# CDC40 Cell division cycle 40, Sus scrofa

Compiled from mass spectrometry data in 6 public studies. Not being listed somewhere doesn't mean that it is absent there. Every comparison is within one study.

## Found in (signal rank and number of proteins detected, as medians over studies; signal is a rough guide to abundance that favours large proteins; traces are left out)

  anterior pituitary cells [no. 1700 of 6400 (1 study)]
  endometrium [no. 2600 of 5100 (1 study)]
  granulosa cells [no. 2700 of 4300 (1 study)]
  pancreatic ductal organoids [no. 4300 of 8300 (1 study)]
  pituitary gland [no. 3900 of 6400 (1 study)]
  pancreas [no. 4300 of 6900 (1 study)]